## Aminopeptidase (NPEPPS), Equus caballus

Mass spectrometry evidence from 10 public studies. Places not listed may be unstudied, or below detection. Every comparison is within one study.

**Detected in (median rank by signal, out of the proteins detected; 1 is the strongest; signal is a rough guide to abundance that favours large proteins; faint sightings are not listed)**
- left ventricle [#170 of 3600 (2 studies, 130 to 210)]
- right ventricle [#210 of 4600 (1 study)]
- right atrium [#200 of 3900 (2 studies, 180 to 210)]
- myofibroblasts [#200 of 3200 (1 study)]
- left atrium [#210 of 3100 (3 studies, 170 to 220)]
- articular cartilage [#530 of 3000 (1 study)]
- uterine fluid [#200 of 360 (1 study)]
- seminal plasma [#260 of 550 (1 study)]
- common digital extensor tendon [#870 of 3800 (1 study)]
- endometrium [#630 of 2000 (1 study)]
- deep digital flexor tendon [#890 of 3900 (1 study)]
- superficial digital flexor tendon [#1100 of 4600 (1 study)]
- dental pulp [#600 of 880 (1 study)]

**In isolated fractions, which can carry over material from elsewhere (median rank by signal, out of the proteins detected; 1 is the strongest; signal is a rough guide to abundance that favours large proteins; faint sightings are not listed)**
- myofibroblasts, culture medium [#180 of 610 (1 study)]